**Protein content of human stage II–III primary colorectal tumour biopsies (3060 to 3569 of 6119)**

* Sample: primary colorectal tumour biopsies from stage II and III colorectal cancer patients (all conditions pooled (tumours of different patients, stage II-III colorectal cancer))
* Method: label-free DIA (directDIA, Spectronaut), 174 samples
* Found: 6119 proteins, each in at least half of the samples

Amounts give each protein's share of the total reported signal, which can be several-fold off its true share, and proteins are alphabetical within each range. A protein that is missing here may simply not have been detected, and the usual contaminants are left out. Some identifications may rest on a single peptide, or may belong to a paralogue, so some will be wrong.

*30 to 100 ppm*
symbol	description
ABCF2	ATP-binding cassette sub-family F member 2
ABHD6	Monoacylglycerol lipase ABHD6
ACOX1	Peroxisomal acyl-coenzyme A oxidase 1
ACSF3	Malonate--CoA ligase ACSF3, mitochondrial
ACTG1	Actin, cytoplasmic 2
ACTR1B	Beta-centractin
ADH1B	All-trans-retinol dehydrogenase [NAD(+)] ADH1B
ADIRF	Adipogenesis regulatory factor
ADRM1	Proteasomal ubiquitin receptor ADRM1
AEBP1	Adipocyte enhancer-binding protein 1
AFG2B	ATPase family gene 2 protein homolog B
AIFM2	Ferroptosis suppressor protein 1
AK4	Adenylate kinase 4, mitochondrial
AKAP9	A-kinase anchor protein 9
ANAPC1	Anaphase-promoting complex subunit 1
ANAPC5	Anaphase-promoting complex subunit 5
ANKS4B	Ankyrin repeat and SAM domain-containing protein 4B
APOH	Beta-2-glycoprotein 1
ARFGAP1	ADP-ribosylation factor GTPase-activating protein 1
ARFIP2	Arfaptin-2
ARGLU1	Arginine and glutamate-rich protein 1
ARHGEF5	Rho guanine nucleotide exchange factor 5
ARHGEF6	Rho guanine nucleotide exchange factor 6
ARL2	ADP-ribosylation factor-like protein 2
ARL6IP4	ADP-ribosylation factor-like protein 6-interacting protein 4
ARMC1	Armadillo repeat-containing protein 1
ARMC10	Armadillo repeat-containing protein 10
ASCC2	Activating signal cointegrator 1 complex subunit 2
ASCC3	Activating signal cointegrator 1 complex subunit 3
ATG2B	Autophagy-related protein 2 homolog B
ATP2B1	Plasma membrane calcium-transporting ATPase 1
ATP2B4	Plasma membrane calcium-transporting ATPase 4
ATP5PF	ATP synthase peripheral stalk subunit F6, mitochondrial
ATP6AP1	V-type proton ATPase subunit S1
ATP6AP2	Renin receptor
ATP6V1B1	V-type proton ATPase subunit B, kidney isoform
ATXN10	Ataxin-10
ATXN7L3B	Ataxin-7-like protein 3B
B3GNT3	N-acetyllactosaminide beta-1,3-N-acetylglucosaminyltransferase 3
BAZ1B	Tyrosine-protein kinase BAZ1B
BCAT2	Branched-chain-amino-acid aminotransferase, mitochondrial
BID	BH3-interacting domain death agonist
BOD1L1	Biorientation of chromosomes in cell division protein 1-like 1
BOP1	Ribosome biogenesis protein BOP1
C12orf57	Protein C10
C2CD5	C2 domain-containing protein 5
C7	Complement component C7
C8G	Complement component C8 gamma chain
CACNG6	Voltage-dependent calcium channel gamma-6 subunit
CALML4	Calmodulin-like protein 4
CASK	Peripheral plasma membrane protein CASK
CASP7	Caspase-7
CAVIN3	Caveolae-associated protein 3
CBFB	Core-binding factor subunit beta
CBL	E3 ubiquitin-protein ligase CBL
CBR4	3-oxoacyl-[acyl-carrier-protein] reductase
CCDC124	Coiled-coil domain-containing protein 124
CCDC47	PAT complex subunit CCDC47
CCDC97	Coiled-coil domain-containing protein 97
CD248	Endosialin
CDC42EP5	Cdc42 effector protein 5
CDH13	Cadherin-13
CDK2	Cyclin-dependent kinase 2
CDK9	Cyclin-dependent kinase 9
CDV3	Protein CDV3 homolog
CEBPZ	CCAAT/enhancer-binding protein zeta
CFHR2	Complement factor H-related protein 2
CHERP	Calcium homeostasis endoplasmic reticulum protein
CHMP4A	Charged multivesicular body protein 4a
CHP1	Calcineurin B homologous protein 1
CLASP2	CLIP-associating protein 2
CLMN	Calmin
CMSS1	Protein CMSS1
CNNM2	Metal transporter CNNM2
COG1	Conserved oligomeric Golgi complex subunit 1
COG2	Conserved oligomeric Golgi complex subunit 2
COG4	Conserved oligomeric Golgi complex subunit 4
COG5	Conserved oligomeric Golgi complex subunit 5
COIL	Coilin
COL17A1	Collagen alpha-1(XVII) chain
COL3A1	Collagen alpha-1(III) chain
COMMD4	COMM domain-containing protein 4
COMTD1	Catechol O-methyltransferase domain-containing protein 1
COPS2	COP9 signalosome complex subunit 2
COPS3	COP9 signalosome complex subunit 3
COQ3	Ubiquinone biosynthesis O-methyltransferase, mitochondrial
COX5A	Cytochrome c oxidase subunit 5A, mitochondrial
COX6A1	Cytochrome c oxidase subunit 6A1, mitochondrial
COX7A2L	Cytochrome c oxidase subunit 7A2-like, mitochondrial
CPNE2	Copine-2
CPOX	Oxygen-dependent coproporphyrinogen-III oxidase, mitochondrial
CRACR2A	EF-hand calcium-binding domain-containing protein 4B
CRBN	Protein cereblon
CREB1	Cyclic AMP-responsive element-binding protein 1
CRLF3	Cytokine receptor-like factor 3
CSNK1D	Casein kinase I isoform delta
CSNK1G2	Casein kinase I isoform gamma-2
CTNNBIP1	Beta-catenin-interacting protein 1
CTSH	Pro-cathepsin H
CTTNBP2NL	CTTNBP2 N-terminal-like protein
CUL2	Cullin-2
CYB5A	Cytochrome b5
CYB5R1	NADH-cytochrome b5 reductase 1
CYFIP2	Cytoplasmic FMR1-interacting protein 2
CYHR1	Cysteine and histidine-rich protein 1
D2HGDH	D-2-hydroxyglutarate dehydrogenase, mitochondrial
DAB2	Disabled homolog 2
DAG1	Dystroglycan 1
DAGLB	Diacylglycerol lipase-beta
DBN1	Drebrin
DCAF7	DDB1- and CUL4-associated factor 7
DCAF8	DDB1- and CUL4-associated factor 8
DCAKD	Dephospho-CoA kinase domain-containing protein
DCPS	m7GpppX diphosphatase
DCTD	Deoxycytidylate deaminase
DCTN4	Dynactin subunit 4
DDX10	Probable ATP-dependent RNA helicase DDX10
DDX60	Probable ATP-dependent RNA helicase DDX60
DENND11	DENN domain-containing protein 11
DEPTOR	DEP domain-containing mTOR-interacting protein
DHX37	Probable ATP-dependent RNA helicase DHX37
DIP2B	Disco-interacting protein 2 homolog B
DNAJA2	DnaJ homolog subfamily A member 2
DPF2	Zinc finger protein ubi-d4
DPYD	Dihydropyrimidine dehydrogenase [NADP(+)]
DUSP3	Dual specificity protein phosphatase 3
DYM	Dymeclin
DYNC1LI1	Cytoplasmic dynein 1 light intermediate chain 1
DYNLT1	Dynein light chain Tctex-type 1
ECE1	Endothelin-converting enzyme 1
ECM1	Extracellular matrix protein 1
EFL1	Elongation factor-like GTPase 1
EIF1	Eukaryotic translation initiation factor 1
EIF2B1	Translation initiation factor eIF2B subunit alpha
EIF2B4	Translation initiation factor eIF2B subunit delta
EIF4B	Eukaryotic translation initiation factor 4B
ELMO2	Engulfment and cell motility protein 2
EMC4	ER membrane protein complex subunit 4
ENTPD5	Nucleoside diphosphate phosphatase ENTPD5
EPB41L4B	Band 4.1-like protein 4B
EPHB2	Ephrin type-B receptor 2
EPS15	Epidermal growth factor receptor substrate 15
EPS8	Epidermal growth factor receptor kinase substrate 8
ERBIN	Erbin
ERC1	ELKS/Rab6-interacting/CAST family member 1
ERGIC3	Endoplasmic reticulum-Golgi intermediate compartment protein 3
ESRP1	Epithelial splicing regulatory protein 1
EVI2B	Protein EVI2B
EXOC1	Exocyst complex component 1
EXOSC9	Exosome complex component RRP45
FABP3	Fatty acid-binding protein, heart
FAH	Fumarylacetoacetase
FAM136A	Protein FAM136A
FAM20B	Glycosaminoglycan xylosylkinase
FAM50A	Protein FAM50A
FAM83H	Protein FAM83H
FANCI	Fanconi anemia group I protein
FAT1	Protocadherin Fat 1
FCGRT	IgG receptor FcRn large subunit p51
FDFT1	Squalene synthase
FEN1	Flap endonuclease 1
FKBP3	Peptidyl-prolyl cis-trans isomerase FKBP3
FKBP5	Peptidyl-prolyl cis-trans isomerase FKBP5
FNDC3A	Fibronectin type-III domain-containing protein 3A
FNTB	Protein farnesyltransferase subunit beta
FUBP3	Far upstream element-binding protein 3
FXR1	RNA-binding protein FXR1
FXR2	RNA-binding protein FXR2
GALNT5	Polypeptide N-acetylgalactosaminyltransferase 5
GCSH	Glycine cleavage system H protein, mitochondrial
GDA	Guanine deaminase
GDAP2	Ganglioside-induced differentiation-associated protein 2
GDE1	Glycerophosphodiester phosphodiesterase 1
GEMIN5	Gem-associated protein 5
GGT5	Glutathione hydrolase 5 proenzyme
GID8	Glucose-induced degradation protein 8 homolog
GIMAP4	GTPase IMAP family member 4
GIPC2	PDZ domain-containing protein GIPC2
GLE1	mRNA export factor GLE1
GLIPR2	Golgi-associated plant pathogenesis-related protein 1
GOLGA2	Golgin subfamily A member 2
GOLGA3	Golgin subfamily A member 3
GOLGA7	Golgin subfamily A member 7
GOLIM4	Golgi integral membrane protein 4
GOPC	Golgi-associated PDZ and coiled-coil motif-containing protein
GPR107	Protein GPR107
GPX1	Glutathione peroxidase 1
GREM1	Gremlin-1
GRWD1	Glutamate-rich WD repeat-containing protein 1
GTF2A1	Transcription initiation factor IIA subunit 1
GTF2F1	General transcription factor IIF subunit 1
GTF3C1	General transcription factor 3C polypeptide 1
GTF3C3	General transcription factor 3C polypeptide 3
GTPBP10	GTP-binding protein 10
GZMA	Granzyme A
HDHD2	Haloacid dehalogenase-like hydrolase domain-containing protein 2
HEATR5A	HEAT repeat-containing protein 5A
HEBP1	Heme-binding protein 1
HECTD3	E3 ubiquitin-protein ligase HECTD3
HID1	Protein HID1
HMBS	Porphobilinogen deaminase
HPR	Haptoglobin-related protein
HPS6	BLOC-2 complex member HPS6
HSD17B2	17-beta-hydroxysteroid dehydrogenase type 2
HSP90AA4P	Putative heat shock protein HSP 90-alpha A4
HSPA13	Heat shock 70 kDa protein 13
HTT	Huntingtin
IFT25	Intraflagellar transport protein 25 homolog
IGHV1-2	Immunoglobulin heavy variable 1-2
IGHV5-51	Immunoglobulin heavy variable 5-51
IGKV3D-15	Immunoglobulin kappa variable 3D-15
IL4I1	L-amino-acid oxidase
IMP4	U3 small nucleolar ribonucleoprotein protein IMP4
INTS11	Integrator complex subunit 11
IRAK4	Interleukin-1 receptor-associated kinase 4
IRGQ	Immunity-related GTPase family Q protein
ISCA2	Iron-sulfur cluster assembly 2 homolog, mitochondrial
ISG20	Interferon-stimulated gene 20 kDa protein
ITGA5	Integrin alpha-5
ITIH3	Inter-alpha-trypsin inhibitor heavy chain H3
KDSR	3-ketodihydrosphingosine reductase
KEAP1	Kelch-like ECH-associated protein 1
KIFC1	Kinesin-like protein KIFC1
KLC4	Kinesin light chain 4
L1TD1	LINE-1 type transposase domain-containing protein 1
LACTB2	Endoribonuclease LACTB2
LBP	Lipopolysaccharide-binding protein
LETMD1	LETM1 domain-containing protein 1
LGALS9B/LGALS9C	Galectin-9B
LGMN	Legumain
LIMK2	LIM domain kinase 2
LPCAT2	Lysophosphatidylcholine acyltransferase 2
LSM4	U6 snRNA-associated Sm-like protein LSm4
LSM6	U6 snRNA-associated Sm-like protein LSm6
LSM7	U6 snRNA-associated Sm-like protein LSm7
LSR	Lipolysis-stimulated lipoprotein receptor
LTN1	E3 ubiquitin-protein ligase listerin
LUC7L	Putative RNA-binding protein Luc7-like 1
LY75	Lymphocyte antigen 75
LYPLAL1	Lysophospholipase-like protein 1
MAGEB3	Melanoma-associated antigen B3
MAN1B1	Endoplasmic reticulum mannosyl-oligosaccharide 1,2-alpha-mannosidase
MAPK1	Mitogen-activated protein kinase 1
MARCKSL1	MARCKS-related protein
MATN2	Matrilin-2
MCCC1	Methylcrotonoyl-CoA carboxylase subunit alpha, mitochondrial
MCTS1	Malignant T-cell-amplified sequence 1
MDN1	Midasin
MECOM	Histone-lysine N-methyltransferase MECOM
MEP1A	Meprin A subunit alpha
METTL13	eEF1A lysine and N-terminal methyltransferase
METTL3	N(6)-adenosine-methyltransferase catalytic subunit METTL3
MFAP2	Microfibrillar-associated protein 2
MFGE8	Lactadherin
MFN2	Mitofusin-2
MIA3	Transport and Golgi organization protein 1 homolog
MKKS	Alternative protein MKKS
MLYCD	Malonyl-CoA decarboxylase, mitochondrial
MON2	Protein MON2 homolog
MPI	Mannose-6-phosphate isomerase
MRM1	rRNA methyltransferase 1, mitochondrial
MRPL2	Large ribosomal subunit protein uL2m
MRPL28	Large ribosomal subunit protein bL28m
MRPL4	Large ribosomal subunit protein uL4m
MRPL40	Large ribosomal subunit protein mL40
MRPL43	Large ribosomal subunit protein mL43
MRPL50	Large ribosomal subunit protein mL50
MRPL55	Large ribosomal subunit protein mL55
MRPL58	Large ribosomal subunit protein mL62
MRPS12	Small ribosomal subunit protein uS12m
MRPS21	Small ribosomal subunit protein bS21m
MRPS27	Small ribosomal subunit protein mS27
MRPS31	Small ribosomal subunit protein mS31
MRPS35	Small ribosomal subunit protein mS35
MRTO4	mRNA turnover protein 4 homolog
MT-ND1	NADH-ubiquinone oxidoreductase chain 1
MTMR1	Phosphatidylinositol-3-phosphate phosphatase MTMR1
MTOR	Serine/threonine-protein kinase mTOR
MTX2	Metaxin-2
MUC1	Mucin-1
MUC5AC	Mucin-5AC
MUC5B	Mucin-5B
MYO1F	Unconventional myosin-If
NADK2	NAD kinase 2, mitochondrial
NADSYN1	Glutamine-dependent NAD(+) synthetase
NAF1	H/ACA ribonucleoprotein complex non-core subunit NAF1
NBEAL2	Neurobeachin-like protein 2
NBN	Nibrin
NCBP2	Nuclear cap-binding protein subunit 2
NCOA5	Nuclear receptor coactivator 5
NCOR1	Nuclear receptor corepressor 1
NDRG2	Protein NDRG2
NDUFA11	NADH dehydrogenase [ubiquinone] 1 alpha subcomplex subunit 11
NDUFA7	NADH dehydrogenase [ubiquinone] 1 alpha subcomplex subunit 7
NDUFA9	NADH dehydrogenase [ubiquinone] 1 alpha subcomplex subunit 9, mitochondrial
NDUFS2	NADH dehydrogenase [ubiquinone] iron-sulfur protein 2, mitochondrial
NEU1	Sialidase-1
NF1	Neurofibromin
NFIA	Nuclear factor 1 A-type
NFKB1	Nuclear factor NF-kappa-B p105 subunit
NFKB2	Nuclear factor NF-kappa-B p100 subunit
NME6	Nucleoside diphosphate kinase 6
NMRAL1	NmrA-like family domain-containing protein 1
NNMT	Nicotinamide N-methyltransferase
NOC2L	Nucleolar complex protein 2 homolog
NOL9	Polynucleotide 5'-hydroxyl-kinase NOL9
NOSIP	Nitric oxide synthase-interacting protein
NOX1	NADPH oxidase 1
NPC2	NPC intracellular cholesterol transporter 2
NSUN5	28S rRNA (cytosine-C(5))-methyltransferase
NUP153	Nuclear pore complex protein Nup153
NUP98	Nuclear pore complex protein Nup98-Nup96
OAF	Out at first protein homolog
OAS2	2'-5'-oligoadenylate synthase 2
OASL	2'-5'-oligoadenylate synthase-like protein
OCLN	Occludin
OCRL	Inositol polyphosphate 5-phosphatase OCRL
OPLAH	5-oxoprolinase
ORC3	Origin recognition complex subunit 3
OS9	Protein OS-9
PAF1	RNA polymerase II-associated factor 1 homolog
PAPSS1	Bifunctional 3'-phosphoadenosine 5'-phosphosulfate synthase 1
PARVG	Gamma-parvin
PDIA2	Protein disulfide-isomerase A2
PDLIM4	PDZ and LIM domain protein 4
PDP1	[Pyruvate dehydrogenase [acetyl-transferring]]-phosphatase 1, mitochondrial
PDSS2	All trans-polyprenyl-diphosphate synthase PDSS2
PELP1	Proline-, glutamic acid- and leucine-rich protein 1
PFAS	Phosphoribosylformylglycinamidine synthase
PFN2	Profilin-2
PHRF1	PHD and RING finger domain-containing protein 1
PI4K2B	Phosphatidylinositol 4-kinase type 2-beta
PIGT	GPI-anchor transamidase component PIGT
PIP4K2A	Phosphatidylinositol 5-phosphate 4-kinase type-2 alpha
PITPNA	Phosphatidylinositol transfer protein alpha isoform
PITRM1	Presequence protease, mitochondrial
PLAA	Phospholipase A-2-activating protein
PLBD2	Putative phospholipase B-like 2
PLCG1	1-phosphatidylinositol 4,5-bisphosphate phosphodiesterase gamma-1
PLCG2	1-phosphatidylinositol 4,5-bisphosphate phosphodiesterase gamma-2
PLEK	Pleckstrin
PLEKHA1	Pleckstrin homology domain-containing family A member 1
PLEKHA5	Pleckstrin homology domain-containing family A member 5
PLOD1	Procollagen-lysine,2-oxoglutarate 5-dioxygenase 1
PLRG1	Pleiotropic regulator 1
PMPCB	Mitochondrial-processing peptidase subunit beta
PODXL	Podocalyxin
POLD2	DNA polymerase delta subunit 2
POLR1C	DNA-directed RNA polymerases I and III subunit RPAC1
POLR2B	DNA-directed RNA polymerase II subunit RPB2
POLRMT	DNA-directed RNA polymerase, mitochondrial
PPFIA1	Liprin-alpha-1
PPFIBP2	Liprin-beta-2
PPIE	Peptidyl-prolyl cis-trans isomerase E
PPP1R18	Phostensin
PPP6R3	Serine/threonine-protein phosphatase 6 regulatory subunit 3
PRCP	Lysosomal Pro-X carboxypeptidase
PRKAB1	5'-AMP-activated protein kinase subunit beta-1
PRKACB	cAMP-dependent protein kinase catalytic subunit beta
PRKCZ	Protein kinase C zeta type
PRORP	Mitochondrial ribonuclease P catalytic subunit
PRPF3	U4/U6 small nuclear ribonucleoprotein Prp3
PRPF38A	Pre-mRNA-splicing factor 38A
PRRC2A	Protein PRRC2A
PTGFRN	Prostaglandin F2 receptor negative regulator
PTGR2	Prostaglandin reductase 2
PTK7	Inactive tyrosine-protein kinase 7
PTPRE	Receptor-type tyrosine-protein phosphatase epsilon
PTPRJ	Receptor-type tyrosine-protein phosphatase eta
QTRT2	Queuine tRNA-ribosyltransferase accessory subunit 2
RAB30	Ras-related protein Rab-30
RAB35	Ras-related protein Rab-35
RAB3B	Ras-related protein Rab-3B
RAB5B	Ras-related protein Rab-5B
RAB9A	Ras-related protein Rab-9A
RABEP2	Rab GTPase-binding effector protein 2
RABGAP1L	Rab GTPase-activating protein 1-like
RABGGTA	Geranylgeranyl transferase type-2 subunit alpha
RABGGTB	Geranylgeranyl transferase type-2 subunit beta
RAD23A	UV excision repair protein RAD23 homolog A
RAE1	mRNA export factor RAE1
RANBP3	Ran-binding protein 3
RBM12B	RNA-binding protein 12B
RBM26	RNA-binding protein 26
RBM33	RNA-binding protein 33
RBMS3	RNA-binding motif, single-stranded-interacting protein 3
RBP1	Retinol-binding protein 1
RCC1	Regulator of chromosome condensation
RHOT1	Mitochondrial Rho GTPase 1
RIF1	Telomere-associated protein RIF1
RNASEH2A	Ribonuclease H2 subunit A
RNF20	E3 ubiquitin-protein ligase BRE1A
RNF213	E3 ubiquitin-protein ligase RNF213
RPRD1A	Regulation of nuclear pre-mRNA domain-containing protein 1A
RPRD2	Regulation of nuclear pre-mRNA domain-containing protein 2
RPS6KB2	Ribosomal protein S6 kinase beta-2
RRAS2	Ras-related protein R-Ras2
RRP15	RRP15-like protein
RRP1B	Ribosomal RNA processing protein 1 homolog B
RTN3	Reticulon-3
SAE1	SUMO-activating enzyme subunit 1
SAP18	Histone deacetylase complex subunit SAP18
SAR1A	Small COPII coat GTPase SAR1A
SARG	Specifically androgen-regulated gene protein
SBNO1	Protein strawberry notch homolog 1
SCO1	Protein SCO1 homolog, mitochondrial
SEC11C	Signal peptidase complex catalytic subunit SEC11C
SEH1L	Nucleoporin SEH1
SEL1L	Protein sel-1 homolog 1
SELENOF	Selenoprotein F
SEPHS1	Selenide, water dikinase 1
SERPINB2	Plasminogen activator inhibitor 2
SETD3	Actin-histidine N-methyltransferase
SH3BP1	SH3 domain-binding protein 1
SHROOM2	Protein Shroom2
SKIC8	Superkiller complex protein 8
SLC12A9	Solute carrier family 12 member 9
SLC25A20	Mitochondrial carnitine/acylcarnitine carrier protein
SLC27A2	Long-chain fatty acid transport protein 2
SLC35B2	Adenosine 3'-phospho 5'-phosphosulfate transporter 1
SLC44A1	Choline transporter-like protein 1
SLFN5	Schlafen family member 5
SLIT1	Slit homolog 1 protein
SLMAP	Sarcolemmal membrane-associated protein
SMARCB1	SWI/SNF-related matrix-associated actin-dependent regulator of chromatin subfamily B member 1
SMARCD2	SWI/SNF-related matrix-associated actin-dependent regulator of chromatin subfamily D member 2
SMG7	Nonsense-mediated mRNA decay factor SMG7
SMS	Spermine synthase
SNAP29	Synaptosomal-associated protein 29
SNAPIN	SNARE-associated protein Snapin
SNRNP40	U5 small nuclear ribonucleoprotein 40 kDa protein
SNX17	Sorting nexin-17
SORBS3	Vinexin
SORL1	Sortilin-related receptor
SPATA20	Spermatogenesis-associated protein 20
SPATS2L	SPATS2-like protein
SPTLC2	Serine palmitoyltransferase 2
SRSF10	Serine/arginine-rich splicing factor 10
STAB1	Stabilin-1
STAM2	Signal transducing adapter molecule 2
STAMBP	STAM-binding protein
STAT5A	Signal transducer and activator of transcription 5A
STK3	Serine/threonine-protein kinase 3
STK38	Serine/threonine-protein kinase 38
STUB1	E3 ubiquitin-protein ligase CHIP
STX6	Syntaxin-6
STXBP2	Syntaxin-binding protein 2
SUN2	SUN domain-containing protein 2
SUPT5H	Transcription elongation factor SPT5
SUPV3L1	ATP-dependent RNA helicase SUPV3L1, mitochondrial
SVIP	Small VCP/p97-interacting protein
SYK	Tyrosine-protein kinase SYK
TATDN1	Deoxyribonuclease TATDN1
TBC1D13	TBC1 domain family member 13
TBC1D23	TBC1 domain family member 23
TECR	Very-long-chain enoyl-CoA reductase
TEP1	Telomerase protein component 1
TEX264	Testis-expressed protein 264
TIMM22	Mitochondrial import inner membrane translocase subunit Tim22
TIMM9	Mitochondrial import inner membrane translocase subunit Tim9
TIMP1	Metalloproteinase inhibitor 1
TIMP3	Metalloproteinase inhibitor 3
TJP1	Tight junction protein 1
TM9SF4	Transmembrane 9 superfamily member 4
TMEM68	DGAT1/2-independent enzyme synthesizing storage lipids
TMLHE	Trimethyllysine dioxygenase, mitochondrial
TMOD3	Tropomodulin-3
TMTC3	Protein O-mannosyl-transferase TMTC3
TNXB	Tenascin-X
TOR4A	Torsin-4A
TP53BP1	TP53-binding protein 1
TPSB2/TPSAB1	Tryptase beta-2
TPST2	Protein-tyrosine sulfotransferase 2
TRIM26	Tripartite motif-containing protein 26
TRIM29	Tripartite motif-containing protein 29
TRIM41	E3 ubiquitin-protein ligase TRIM41
TRIM56	E3 ubiquitin-protein ligase TRIM56
TRIP11	Thyroid receptor-interacting protein 11
TRIR	Telomerase RNA component interacting RNase
TRPM4	Transient receptor potential cation channel subfamily M member 4
TSFM	Elongation factor Ts, mitochondrial
TSG101	Tumor susceptibility gene 101 protein
TUBGCP2	Gamma-tubulin complex component 2
TXNL4A	Thioredoxin-like protein 4A
UAP1L1	UDP-N-acetylhexosamine pyrophosphorylase-like protein 1
UBAC1	Ubiquitin-associated domain-containing protein 1
UBE2C	Ubiquitin-conjugating enzyme E2 C
UBE2O	(E3-independent) E2 ubiquitin-conjugating enzyme
UBE2Q1	Ubiquitin-conjugating enzyme E2 Q1
UBL4A	Ubiquitin-like protein 4A
UBR2	E3 ubiquitin-protein ligase UBR2
UCHL3	Ubiquitin carboxyl-terminal hydrolase isozyme L3
VAMP3	Vesicle-associated membrane protein 3
VPS16	Vacuolar protein sorting-associated protein 16 homolog
VPS28	Vacuolar protein sorting-associated protein 28 homolog
VPS36	Vacuolar protein-sorting-associated protein 36
VPS50	Syndetin
VPS52	Vacuolar protein sorting-associated protein 52 homolog
VRK1	Serine/threonine-protein kinase VRK1
WASL	Actin nucleation-promoting factor WASL
WDR18	WD repeat-containing protein 18
WDR37	WD repeat-containing protein 37
WDR70	WD repeat-containing protein 70
WDR91	WD repeat-containing protein 91
WFS1	Wolframin
WRN	Bifunctional 3'-5' exonuclease/ATP-dependent helicase WRN
XPO4	Exportin-4
XRN2	5'-3' exoribonuclease 2
ZC3H4	Zinc finger CCCH domain-containing protein 4
ZW10	Centromere/kinetochore protein zw10 homolog